== Tyrosine--tRNA ligase (YARS), Bos taurus ==

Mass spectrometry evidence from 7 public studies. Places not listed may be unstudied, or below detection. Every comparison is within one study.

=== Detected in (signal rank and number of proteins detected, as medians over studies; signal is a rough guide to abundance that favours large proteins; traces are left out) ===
• MDBK cells (Bos taurus with Caprine alphaherpesvirus 1) — rank 170 of 3100 (1 study)
• MDBK cells — rank 240 of 3100 (1 study)
• arcuate nucleus — rank 390 of 4300 (1 study)
• rumen epithelium — rank 410 of 3000 (1 study)
• peripheral blood lymphocytes — rank 580 of 1900 (1 study)
• kidney — rank 1100 of 5200 (1 study)
• anterior pituitary — rank 1000 of 3800 (1 study)

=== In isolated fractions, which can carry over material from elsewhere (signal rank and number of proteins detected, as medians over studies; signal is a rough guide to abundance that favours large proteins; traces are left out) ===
• BL20 cells, extracellular vesicles (Bos taurus with Theileria annulata) — rank 220 of 810 (1 study)

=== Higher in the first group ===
• peripheral blood lymphocytes of cows whose calves had bovine neonatal pancytopenia (immune deviant phenotype); pokeweed mitogen (48 h) vs unstimulated, in BNP immune deviant cows: 2-fold (n=2)